**TSC22D3 N-terminal proteoform versus full-length TSC22D3: Virotrap interactomes in human HEK293T cells**

TSC22D3, also called glucocorticoid-induced leucine zipper (GILZ), is a small regulatory protein of the TSC22 family. The canonical protein and a shorter N-terminal proteoform were each fused to the HIV-1 GAG protein and expressed in HEK293T cells. In this Virotrap method, the fusions are packaged with their binding partners into virus-like particles that bud from the cells, so complexes are captured without lysing the cells. Particles were pulled down from the medium through a FLAG-tagged VSV-G envelope protein, and the two baits' partners were compared.

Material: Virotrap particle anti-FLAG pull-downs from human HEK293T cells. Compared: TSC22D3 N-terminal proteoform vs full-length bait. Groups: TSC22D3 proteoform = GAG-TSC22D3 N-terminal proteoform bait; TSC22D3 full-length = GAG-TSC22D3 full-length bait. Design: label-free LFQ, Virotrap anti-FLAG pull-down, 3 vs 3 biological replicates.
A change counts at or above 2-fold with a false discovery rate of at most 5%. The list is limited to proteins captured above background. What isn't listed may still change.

Of 520 proteins compared, 19 were higher and 11 lower in “TSC22D3 proteoform” than in “TSC22D3 full-length”.

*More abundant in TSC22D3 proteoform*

| gene name | accession | description | fold | same direction in |
| --- | --- | --- | --- | --- |
| AURKB | Q96GD4 | Aurora kinase B | 3.8x | 3/3 |
| PABPC1 | P11940 | Polyadenylate-binding protein 1 | 3.4x | 3/3 |
| MOV10 | Q9HCE1 | Helicase MOV-10 | 3.1x | 3/3 |
| IGF2BP3 | O00425 | Insulin-like growth factor 2 mRNA-binding protein 3 | 2.9x | 2/2 |
| PABPC4 | Q13310 | Polyadenylate-binding protein 4 | 2.8x | 3/3 |
| UPF1 | Q92900 | Regulator of nonsense transcripts 1 | 2.7x | 3/3 |
| NRP2 | O60462 | Neuropilin-2 | 2.7x | 3/3 |
| TSC22D3 | Q99576 | TSC22 domain family protein 3 | 2.6x | 3/3 |
| DDX1 | Q92499 | ATP-dependent RNA helicase DDX1 | 2.3x | 3/3 |
| CNP | P09543 | 2',3'-cyclic-nucleotide 3'-phosphodiesterase | 2.2x | 3/3 |
| SLC19A2 | O60779 | Thiamine transporter 1 | 2.1x | 3/3 |
| CUEDC1 | Q9NWM3 | CUE domain-containing protein 1 | 2.1x | 3/3 |
| YBX1 | P67809 | Y-box-binding protein 1 | 2.1x | 3/3 |
| CD46 | P15529 | Membrane cofactor protein | 2.1x | 3/3 |

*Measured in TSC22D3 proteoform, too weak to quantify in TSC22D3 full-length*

| gene | accession | name | replicates detected |
| --- | --- | --- | --- |
| SYNJ2BP | P57105 | Synaptojanin-2-binding protein | 3/3 |
| CSNK1A1/CSNK1A1L | P48729 | Casein kinase I isoform alpha | 3/3 |
| CKAP2 | Q8WWK9 | Cytoskeleton-associated protein 2 | 3/3 |
| LRRC57 | Q8N9N7 | Leucine-rich repeat-containing protein 57 | 3/3 |
| CFAP410 | O43822 | Cilia- and flagella-associated protein 410 | 3/3 |

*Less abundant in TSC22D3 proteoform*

| gene | accession | protein name | fold | same direction in |
| --- | --- | --- | --- | --- |
| STIP1 | P31948 | Stress-induced-phosphoprotein 1 | 230x | 3/3 |
| VCP | P55072 | Transitional endoplasmic reticulum ATPase | 17x | 3/3 |
| CPNE2 | Q96FN4 | Copine-2 | 2.3x | 3/3 |
| HSPB1 | P04792 | Heat shock protein beta-1 | 2.3x | 3/3 |
| PDCD6 | O75340 | Programmed cell death protein 6 | 2.3x | 3/3 |
| HSPA1A/HSPA1B | P0DMV8 | Heat shock 70 kDa protein 1A | 2.2x | 3/3 |
| HSP90AA1 | P07900 | Heat shock protein HSP 90-alpha | 2.1x | 3/3 |

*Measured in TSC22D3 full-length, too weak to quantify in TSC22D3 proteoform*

| gene | protein id | protein name | replicates detected |
| --- | --- | --- | --- |
| TSC22D1/TSC22D4/TSC22D2 | Q15714 | TSC22 domain family protein 1 | 3/3 |
| MLF2 | Q15773 | Myeloid leukemia factor 2 | 3/3 |
| UBXN1 | Q04323 | UBX domain-containing protein 1 | 3/3 |
| PSMB1 | P20618 | Proteasome subunit beta type-1 | 3/3 |

The full-length bait carries more of the HSP70–HSP90 chaperone machinery: STIP1, HSP90AA1, HSPA1A/B and HSPB1 are all lower with the proteoform, along with VCP. The proteoform instead gains RNA-binding proteins such as PABPC1, PABPC4, MOV10, UPF1, IGF2BP3, YBX1 and DDX1. The bait itself is recovered at higher levels in the proteoform samples, which may contribute to some gains.